RPS18 (40S ribosomal protein S18), Felis catus

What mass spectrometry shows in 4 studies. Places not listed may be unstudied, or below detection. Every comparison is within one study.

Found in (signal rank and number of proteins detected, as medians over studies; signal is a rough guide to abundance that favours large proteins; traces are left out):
* oocytes	rank 420 of 3200 (1 study)
* blood serum	rank 440 of 1600 (1 study)
* connective tissue	rank 570 of 1800 (1 study)
* heart	rank 370 of 530 (1 study)
* skeletal muscle	rank 870 of 2100 (1 study)